**Proteome of human first-trimester placental tissue at 5–6 weeks of gestation [1-198 of 1591]**

Placental tissue was collected from elective pregnancy terminations early in the first trimester, at 5 to 6 completed weeks after the last menstrual period. The women spanned a range of body mass index and insulin sensitivity. At this stage the placenta grows rapidly, and its villi are covered by proliferating cytotrophoblast and an overlying syncytiotrophoblast. Whole tissue lysates were analysed by label-free mass spectrometry.

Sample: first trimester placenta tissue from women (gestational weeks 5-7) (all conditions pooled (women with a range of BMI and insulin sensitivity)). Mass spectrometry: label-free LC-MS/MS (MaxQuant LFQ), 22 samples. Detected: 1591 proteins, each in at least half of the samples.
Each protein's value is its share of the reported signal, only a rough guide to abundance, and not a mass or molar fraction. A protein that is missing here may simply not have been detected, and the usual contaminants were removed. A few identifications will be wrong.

| Gene | Protein id | Protein name | Amount (%) | Detected in |
| --- | --- | --- | --- | --- |
| ALB | P02768 | Albumin | 5.4 | 22/22 |
| ACTB | P60709 | Actin, cytoplasmic 1 | 3.2 | 22/22 |
| PDIA3 | P30101 | Protein disulfide-isomerase A3 | 2.8 | 22/22 |
| HBB | P68871 | Hemoglobin subunit beta | 2.5 | 22/22 |
| HSP90B1 | P14625 | Endoplasmin | 2.5 | 22/22 |
| HSPA5 | P11021 | Endoplasmic reticulum chaperone BiP | 2.1 | 22/22 |
| P4HB | P07237 | Protein disulfide-isomerase | 1.5 | 22/22 |
| HBE1 | P02100 | Hemoglobin subunit epsilon | 1.5 | 21/22 |
| KRT8 | P05787 | Keratin, type II cytoskeletal 8 | 1.4 | 22/22 |
| PPIB | P23284 | Peptidyl-prolyl cis-trans isomerase B | 1.4 | 22/22 |
| HBZ | P02008 | Hemoglobin subunit zeta | 1.4 | 21/22 |
| VIM | P08670 | Vimentin | 1.2 | 22/22 |
| CALR | P27797 | Calreticulin | 1.2 | 22/22 |
| HBA1 | P69905 | Hemoglobin subunit alpha | 1.1 | 22/22 |
| HSPA8 | P11142 | Heat shock cognate 71 kDa protein | 1 | 22/22 |
| HSP90AB1 | P08238 | Heat shock protein HSP 90-beta | 0.95 | 22/22 |
| HBG2 | P69892 | Hemoglobin subunit gamma-2 | 0.9 | 21/22 |
| KRT19 | P08727 | Keratin, type I cytoskeletal 19 | 0.88 | 22/22 |
| GAPDH | P04406 | Glyceraldehyde-3-phosphate dehydrogenase | 0.87 | 22/22 |
| YWHAE | P62258 | 14-3-3 protein epsilon | 0.71 | 22/22 |
| PDIA4 | P13667 | Protein disulfide-isomerase A4 | 0.68 | 22/22 |
| FLNB | O75369 | Filamin-B | 0.64 | 22/22 |
| RRBP1 | Q9P2E9 | Ribosome-binding protein 1 | 0.6 | 22/22 |
| ENO1 | P06733 | Alpha-enolase | 0.6 | 22/22 |
| FLNA | P21333 | Filamin-A | 0.59 | 22/22 |
| ACTN4 | O43707 | Alpha-actinin-4 | 0.57 | 22/22 |
| KRT18 | P05783 | Keratin, type I cytoskeletal 18 | 0.55 | 22/22 |
| EEF1A1P5/EEF1A1 | Q5VTE0 | Putative elongation factor 1-alpha-like 3 | 0.52 | 22/22 |
| HSPD1 | P10809 | 60 kDa heat shock protein, mitochondrial | 0.52 | 22/22 |
| KRT7 | P08729 | Keratin, type II cytoskeletal 7 | 0.52 | 22/22 |
| EEF2 | P13639 | Elongation factor 2 | 0.51 | 22/22 |
| PKM | P14618 | Pyruvate kinase PKM | 0.51 | 22/22 |
| PDIA6 | Q15084 | Protein disulfide-isomerase A6 | 0.5 | 22/22 |
| VCP | P55072 | Transitional endoplasmic reticulum ATPase | 0.45 | 22/22 |
| IGHG1 | P0DOX5 | Immunoglobulin gamma-1 heavy chain | 0.45 | 22/22 |
| TPI1 | P60174 | Triosephosphate isomerase | 0.45 | 22/22 |
| CFL1 | P23528 | Cofilin-1 | 0.45 | 22/22 |
| GANAB | Q14697 | Neutral alpha-glucosidase AB | 0.44 | 22/22 |
| ALDOA | P04075 | Fructose-bisphosphate aldolase A | 0.43 | 22/22 |
| VCL | P18206 | Vinculin | 0.41 | 22/22 |
| LDHA | P00338 | L-lactate dehydrogenase A chain | 0.4 | 22/22 |
| PFN1 | P07737 | Profilin-1 | 0.39 | 22/22 |
| TUBA1B | P68363 | Tubulin alpha-1B chain | 0.38 | 22/22 |
| PRDX1 | Q06830 | Peroxiredoxin-1 | 0.38 | 22/22 |
| AHNAK | Q09666 | Neuroblast differentiation-associated protein AHNAK | 0.38 | 22/22 |
| CLTC | Q00610 | Clathrin heavy chain 1 | 0.37 | 22/22 |
| IQGAP1 | P46940 | Ras GTPase-activating-like protein IQGAP1 | 0.37 | 22/22 |
| HNRNPA2B1 | P22626 | Heterogeneous nuclear ribonucleoproteins A2/B1 | 0.36 | 22/22 |
| P0DOX7 | P0DOX7 | Immunoglobulin kappa light chain | 0.36 | 22/22 |
| TUBB4B | P68371 | Tubulin beta-4B chain | 0.35 | 22/22 |
| TF | P02787 | Serotransferrin | 0.35 | 22/22 |
| PPIA | P62937 | Peptidyl-prolyl cis-trans isomerase A | 0.34 | 22/22 |
| HSPA6/HSPA7 | P17066 | Heat shock 70 kDa protein 6 | 0.34 | 19/22 |
| RACK1 | P63244 | Small ribosomal subunit protein RACK1 | 0.32 | 22/22 |
| HSPA9 | P38646 | Stress-70 protein, mitochondrial | 0.32 | 22/22 |
| EZR | P15311 | Ezrin | 0.32 | 22/22 |
| EIF4A1 | P60842 | Eukaryotic initiation factor 4A-I | 0.32 | 22/22 |
| YWHAZ | P63104 | 14-3-3 protein zeta/delta | 0.32 | 22/22 |
| ANXA5 | P08758 | Annexin A5 | 0.31 | 22/22 |
| MYH9 | P35579 | Myosin-9 | 0.31 | 22/22 |
| HSP90AA1 | P07900 | Heat shock protein HSP 90-alpha | 0.3 | 22/22 |
| MDH2 | P40926 | Malate dehydrogenase, mitochondrial | 0.29 | 22/22 |
| NCL | P19338 | Nucleolin | 0.29 | 22/22 |
| ATP5F1B | P06576 | ATP synthase F(1) complex subunit beta, mitochondrial | 0.28 | 22/22 |
| PGK1 | P00558 | Phosphoglycerate kinase 1 | 0.28 | 22/22 |
| TPM4 | P67936 | Tropomyosin alpha-4 chain | 0.28 | 22/22 |
| HYOU1 | Q9Y4L1 | Hypoxia up-regulated protein 1 | 0.27 | 22/22 |
| SERPINA1 | P01009 | Alpha-1-antitrypsin | 0.27 | 22/22 |
| GSTP1 | P09211 | Glutathione S-transferase P | 0.26 | 22/22 |
| ACTC1/ACTA2/ACTG2/… | P68032 | Actin, alpha cardiac muscle 1 | 0.26 | 22/22 |
| IDH2 | P48735 | Isocitrate dehydrogenase [NADP], mitochondrial | 0.26 | 22/22 |
| PRKCSH | P14314 | Glucosidase 2 subunit beta | 0.26 | 22/22 |
| SND1 | Q7KZF4 | Staphylococcal nuclease domain-containing protein 1 | 0.26 | 22/22 |
| CGB3/CGB7/CGB2/… | P0DN86 | Choriogonadotropin subunit beta 3 | 0.25 | 20/22 |
| GDI2 | P50395 | Rab GDP dissociation inhibitor beta | 0.25 | 22/22 |
| RCN1 | Q15293 | Reticulocalbin-1 | 0.25 | 22/22 |
| HNRNPK | P61978 | Heterogeneous nuclear ribonucleoprotein K | 0.25 | 22/22 |
| CTSD | P07339 | Cathepsin D | 0.24 | 22/22 |
| MSN | P26038 | Moesin | 0.24 | 22/22 |
| TLN1 | Q9Y490 | Talin-1 | 0.24 | 22/22 |
| HNRNPA1/HNRNPA1L2 | P09651 | Heterogeneous nuclear ribonucleoprotein A1 | 0.23 | 22/22 |
| ANXA1 | P04083 | Annexin A1 | 0.22 | 22/22 |
| ANXA2/ANXA2P2 | P07355 | Annexin A2 | 0.22 | 22/22 |
| RPS27A/UBA52/UBB/… | P62979 | Ubiquitin-ribosomal protein eS31 fusion protein | 0.22 | 22/22 |
| TKT | P29401 | Transketolase | 0.22 | 22/22 |
| RPLP2 | P05387 | Large ribosomal subunit protein P2 | 0.21 | 22/22 |
| PRDX6 | P30041 | Peroxiredoxin-6 | 0.21 | 22/22 |
| FASN | P49327 | Fatty acid synthase | 0.21 | 22/22 |
| HSPB1 | P04792 | Heat shock protein beta-1 | 0.21 | 22/22 |
| IDH1 | O75874 | Isocitrate dehydrogenase [NADP] cytoplasmic | 0.21 | 22/22 |
| TGM2 | P21980 | Protein-glutamine gamma-glutamyltransferase 2 | 0.21 | 22/22 |
| ACTN1 | P12814 | Alpha-actinin-1 | 0.21 | 22/22 |
| S100P | P25815 | Protein S100-P | 0.21 | 15/22 |
| LDHB | P07195 | L-lactate dehydrogenase B chain | 0.2 | 22/22 |
| CALM3/CALM2/CALM1 | P0DP25 | Calmodulin-3 | 0.2 | 22/22 |
| FN1 | P02751 | Fibronectin | 0.19 | 22/22 |
| NPM1 | P06748 | Nucleophosmin | 0.19 | 22/22 |
| HBD | P02042 | Hemoglobin subunit delta | 0.18 | 19/22 |
| HSPE1 | P61604 | 10 kDa heat shock protein, mitochondrial | 0.18 | 21/22 |
| LGALS1 | P09382 | Galectin-1 | 0.18 | 22/22 |
| RPLP0/RPLP0P6 | P05388 | Large ribosomal subunit protein uL10 | 0.18 | 22/22 |
| CANX | P27824 | Calnexin | 0.18 | 22/22 |
| SPTAN1 | Q13813 | Spectrin alpha chain, non-erythrocytic 1 | 0.17 | 22/22 |
| NME1 | P15531 | Nucleoside diphosphate kinase A | 0.17 | 22/22 |
| PLEC | Q15149 | Plectin | 0.17 | 22/22 |
| TALDO1 | P37837 | Transaldolase | 0.17 | 22/22 |
| CALU | O43852 | Calumenin | 0.17 | 22/22 |
| UBA1 | P22314 | Ubiquitin-like modifier-activating enzyme 1 | 0.17 | 22/22 |
| PGAM1 | P18669 | Phosphoglycerate mutase 1 | 0.17 | 22/22 |
| ERP44 | Q9BS26 | Endoplasmic reticulum resident protein 44 | 0.17 | 22/22 |
| ACADVL | P49748 | Very long-chain specific acyl-CoA dehydrogenase, mitochondrial | 0.16 | 22/22 |
| HSPA1B/HSPA1A | P0DMV9 | Heat shock 70 kDa protein 1B | 0.16 | 22/22 |
| YWHAB | P31946 | 14-3-3 protein beta/alpha | 0.16 | 22/22 |
| PRKDC | P78527 | DNA-dependent protein kinase catalytic subunit | 0.16 | 22/22 |
| DHX9 | Q08211 | ATP-dependent RNA helicase A | 0.16 | 22/22 |
| VCAN | P13611 | Versican core protein | 0.15 | 22/22 |
| ALDH7A1 | P49419 | Alpha-aminoadipic semialdehyde dehydrogenase | 0.15 | 22/22 |
| EEF1G | P26641 | Elongation factor 1-gamma | 0.15 | 22/22 |
| PSG9 | Q00887 | Pregnancy-specific beta-1-glycoprotein 9 | 0.15 | 21/22 |
| TAGLN2 | P37802 | Transgelin-2 | 0.15 | 22/22 |
| LCP1 | P13796 | Plastin-2 | 0.15 | 22/22 |
| AHCY | P23526 | Adenosylhomocysteinase | 0.15 | 22/22 |
| PRDX2 | P32119 | Peroxiredoxin-2 | 0.14 | 22/22 |
| ANXA6 | P08133 | Annexin A6 | 0.14 | 22/22 |
| HNRNPC/HNRNPCL2 | P07910 | Heterogeneous nuclear ribonucleoproteins C1/C2 | 0.14 | 22/22 |
| PSAP | P07602 | Prosaposin | 0.14 | 22/22 |
| UGGT1 | Q9NYU2 | UDP-glucose:glycoprotein glucosyltransferase 1 | 0.14 | 22/22 |
| PGM1 | P36871 | Phosphoglucomutase-1 | 0.14 | 22/22 |
| SPTBN1 | Q01082 | Spectrin beta chain, non-erythrocytic 1 | 0.14 | 22/22 |
| APOA1 | P02647 | Apolipoprotein A-I | 0.14 | 22/22 |
| PEBP1 | P30086 | Phosphatidylethanolamine-binding protein 1 | 0.14 | 22/22 |
| XRCC6 | P12956 | X-ray repair cross-complementing protein 6 | 0.14 | 22/22 |
| CAP1 | Q01518 | Adenylyl cyclase-associated protein 1 | 0.14 | 22/22 |
| ILF3 | Q12906 | Interleukin enhancer-binding factor 3 | 0.13 | 22/22 |
| DYNC1H1 | Q14204 | Cytoplasmic dynein 1 heavy chain 1 | 0.13 | 22/22 |
| IGLC3/IGLC2/IGLC6/… | P0DOY3 | Immunoglobulin lambda constant 3 | 0.13 | 21/22 |
| ATIC | P31939 | Bifunctional purine biosynthesis protein ATIC | 0.13 | 22/22 |
| ACO2 | Q99798 | Aconitate hydratase, mitochondrial | 0.13 | 22/22 |
| STIP1 | P31948 | Stress-induced-phosphoprotein 1 | 0.13 | 22/22 |
| PA2G4 | Q9UQ80 | Proliferation-associated protein 2G4 | 0.13 | 22/22 |
| DPP7 | Q9UHL4 | Dipeptidyl peptidase 2 | 0.13 | 17/22 |
| RPS3 | P23396 | Small ribosomal subunit protein uS3 | 0.13 | 22/22 |
| ERP29 | P30040 | Endoplasmic reticulum resident protein 29 | 0.13 | 22/22 |
| ATP5F1A | P25705 | ATP synthase F(1) complex subunit alpha, mitochondrial | 0.13 | 22/22 |
| TAGLN | Q01995 | Transgelin | 0.13 | 22/22 |
| TXNDC5 | Q8NBS9 | Thioredoxin domain-containing protein 5 | 0.13 | 22/22 |
| FDX1 | P10109 | Adrenodoxin, mitochondrial | 0.13 | 21/22 |
| CKMT1A | P12532 | Creatine kinase U-type, mitochondrial | 0.13 | 21/22 |
| RPL10A | P62906 | Large ribosomal subunit protein uL1 | 0.13 | 22/22 |
| ECH1 | Q13011 | Delta(3,5)-Delta(2,4)-dienoyl-CoA isomerase, mitochondrial | 0.13 | 22/22 |
| EIF5A/EIF5AL1 | P63241 | Eukaryotic translation initiation factor 5A-1 | 0.13 | 22/22 |
| S100A6 | P06703 | Protein S100-A6 | 0.13 | 18/22 |
| RAN | P62826 | GTP-binding nuclear protein Ran | 0.13 | 22/22 |
| PNP | P00491 | Purine nucleoside phosphorylase | 0.13 | 22/22 |
| PRDX4 | Q13162 | Peroxiredoxin-4 | 0.13 | 22/22 |
| ISYNA1 | Q9NPH2 | Inositol-3-phosphate synthase 1 | 0.12 | 22/22 |
| LMNA | P02545 | Prelamin-A/C | 0.12 | 22/22 |
| AKR1B1 | P15121 | Aldo-keto reductase family 1 member B1 | 0.12 | 20/22 |
| CNDP2 | Q96KP4 | Cytosolic non-specific dipeptidase | 0.12 | 22/22 |
| ERO1A | Q96HE7 | ERO1-like protein alpha | 0.12 | 22/22 |
| SERPINB9 | P50453 | Serpin B9 | 0.12 | 22/22 |
| HNRNPD | Q14103 | Heterogeneous nuclear ribonucleoprotein D0 | 0.12 | 22/22 |
| RPSA | P08865 | Small ribosomal subunit protein uS2 | 0.12 | 22/22 |
| GLUD1 | P00367 | Glutamate dehydrogenase 1, mitochondrial | 0.12 | 22/22 |
| H1-2 | P16403 | Histone H1.2 | 0.11 | 22/22 |
| WDR1 | O75083 | WD repeat-containing protein 1 | 0.11 | 22/22 |
| RAB1A | P62820 | Ras-related protein Rab-1A | 0.11 | 22/22 |
| BASP1 | P80723 | Brain acid soluble protein 1 | 0.11 | 22/22 |
| CCT8 | P50990 | T-complex protein 1 subunit theta | 0.11 | 22/22 |
| COTL1 | Q14019 | Coactosin-like protein | 0.11 | 22/22 |
| HK1 | P19367 | Hexokinase-1 | 0.11 | 22/22 |
| GPI | P06744 | Glucose-6-phosphate isomerase | 0.11 | 22/22 |
| HNRNPL | P14866 | Heterogeneous nuclear ribonucleoprotein L | 0.11 | 22/22 |
| PAGE4 | O60829 | P antigen family member 4 | 0.11 | 19/22 |
| DDX39B | Q13838 | Spliceosome RNA helicase DDX39B | 0.1 | 22/22 |
| KPNB1 | Q14974 | Importin subunit beta-1 | 0.1 | 22/22 |
| CNPY2 | Q9Y2B0 | Protein canopy homolog 2 | 0.1 | 22/22 |
| RPL12 | P30050 | Large ribosomal subunit protein uL11 | 0.1 | 22/22 |
| HNRNPU | Q00839 | Heterogeneous nuclear ribonucleoprotein U | 0.1 | 22/22 |
| MDH1 | P40925 | Malate dehydrogenase, cytoplasmic | 0.1 | 22/22 |
| ACTR3 | P61158 | Actin-related protein 3 | 0.1 | 22/22 |
| COL14A1 | Q05707 | Collagen alpha-1(XIV) chain | 0.1 | 22/22 |
| HSPA4 | P34932 | Heat shock 70 kDa protein 4 | 0.098 | 22/22 |
| H4C1 | P62805 | Histone H4 | 0.098 | 22/22 |
| FSCN1 | Q16658 | Fascin | 0.097 | 22/22 |
| YWHAQ | P27348 | 14-3-3 protein theta | 0.095 | 22/22 |
| UGP2 | Q16851 | UTP--glucose-1-phosphate uridylyltransferase | 0.095 | 22/22 |
| CLIC4 | Q9Y696 | Chloride intracellular channel protein 4 | 0.095 | 22/22 |
| FKBP2 | P26885 | Peptidyl-prolyl cis-trans isomerase FKBP2 | 0.095 | 20/22 |
| CSH2/CSH1 | P0DML3 | Chorionic somatomammotropin hormone 2 | 0.094 | 22/22 |
| TUBB | P07437 | Tubulin beta chain | 0.094 | 22/22 |
| PCNA | P12004 | Proliferating cell nuclear antigen | 0.094 | 22/22 |
| C3 | P01024 | Complement C3 | 0.093 | 22/22 |
| RAB7A | P51149 | Ras-related protein Rab-7a | 0.092 | 22/22 |
| MYL6 | P60660 | Myosin light polypeptide 6 | 0.091 | 22/22 |
| RAB11B/RAB11A | Q15907 | Ras-related protein Rab-11B | 0.091 | 22/22 |
| TMSB4X | P62328 | Thymosin beta-4 | 0.09 | 18/22 |
| PRDX3 | P30048 | Thioredoxin-dependent peroxide reductase, mitochondrial | 0.09 | 22/22 |

Keratins 7, 8, 18 and 19, the epithelial keratins that mark trophoblast, rank high alongside endoplasmic reticulum chaperones and protein disulfide isomerases such as BiP, endoplasmin, calreticulin and PDIA3, in keeping with a highly secretory tissue. Embryonic haemoglobin chains epsilon and zeta, from the embryo's early circulation, appear with gamma and adult chains; much of the adult beta chain likely comes from maternal blood. Albumin, immunoglobulins and transferrin point to maternal plasma proteins. At this stage the intervillous space holds a plasma filtrate and uterine gland secretions rather than flowing maternal blood, so the tissue carries both maternal and embryonic proteins. The 22 replicates come from 19 women, so some are repeat measurements.